# Glutamate decarboxylase 1 (Gad1) in Rattus norvegicus [P18088]

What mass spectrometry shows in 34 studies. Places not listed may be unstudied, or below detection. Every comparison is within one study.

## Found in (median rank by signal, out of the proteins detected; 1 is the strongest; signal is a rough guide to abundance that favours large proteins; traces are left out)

* lateral septum; rank 540 of 3800 (1 study)
* spinal dorsal horn; rank 490 of 1700 (1 study)
* nucleus accumbens; rank 950 of 5900 (2 studies, 900 to 1000)
* frontal cortex; rank 1000 of 5800 (2 studies, 800 to 1200)
* cerebellar white matter; rank 940 of 4900 (1 study)
* hippocampus; rank 1100 of 4400 (9 studies, middle half 930 to 1500)
* medial amygdala; rank 1200 of 4500 (1 study)
* cerebellum molecular layer; rank 1400 of 5100 (1 study)
* cerebral cortex; rank 1300 of 3900 (1 study)
* neocortex; rank 1200 of 3300 (1 study)
* brain; rank 1500 of 3200 (9 studies, middle half 1400 to 1800)
* cortical neurons; rank 1800 of 4700 (1 study)
* medial prefrontal cortex; rank 1800 of 4500 (1 study)
* spinal cord; rank 2200 of 5500 (4 studies, 710 to 3200)

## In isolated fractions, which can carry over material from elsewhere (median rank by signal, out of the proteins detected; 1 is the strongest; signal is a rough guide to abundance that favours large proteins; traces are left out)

* brain, synaptic vesicles; rank 420 of 3200 (1 study)
* frontal cortex, synaptosomes; rank 920 of 6700 (1 study)
* cultured neurons, membranes; rank 660 of 2300 (1 study)

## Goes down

* Pumilio2 knockdown vs control shRNA [cultured cortical neurons of rat]: 2× (n=4)
* thapsigargin 200 nM (16 h) vs untreated [rat INS-1E insulinoma cells]: 1.9× (n=2)
* thapsigargin 200 nM (24 h) vs untreated [rat INS-1E insulinoma cells]: 2.2× (n=2)
* palmitate 0.4 mM (24 h) vs untreated [rat INS-1E insulinoma cells]: 1.5× (n=2)

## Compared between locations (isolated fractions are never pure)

* liver vs brain [Rattus norvegicus]: quantified only in brain (n=8, technical repeats)